**Macaca fascicularis OPA1 Dynamin-like 120 kDa protein, mitochondrial**

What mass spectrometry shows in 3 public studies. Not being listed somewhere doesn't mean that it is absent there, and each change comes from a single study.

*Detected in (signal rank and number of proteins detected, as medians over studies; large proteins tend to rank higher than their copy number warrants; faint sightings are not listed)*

  cerebral cortex: #180 of 5300 (1 study)
  spinal cord: #320 of 5200 (1 study)
  sperm: #930 of 1500 (1 study)

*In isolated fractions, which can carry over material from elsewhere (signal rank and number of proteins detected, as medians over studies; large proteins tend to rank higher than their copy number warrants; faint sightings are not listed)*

  cerebral cortex, synaptosomes: #810 of 7900 (1 study)